Title: Oryctolagus cuniculus PDHB, Pyruvate dehydrogenase E1 component subunit beta

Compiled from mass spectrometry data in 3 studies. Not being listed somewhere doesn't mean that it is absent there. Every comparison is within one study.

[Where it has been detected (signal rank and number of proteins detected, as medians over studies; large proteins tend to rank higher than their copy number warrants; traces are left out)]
- heart left ventricle  no. 76 of 4300 (1 study)
- liver  no. 570 of 1100 (1 study)
- liver (Oryctolagus cuniculus with Rabbit haemorrhagic disease virus)  no. 680 of 1200 (1 study)

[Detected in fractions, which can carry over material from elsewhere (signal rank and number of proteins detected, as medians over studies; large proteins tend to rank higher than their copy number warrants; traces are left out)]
- sperm, membranes  no. 160 of 680 (1 study)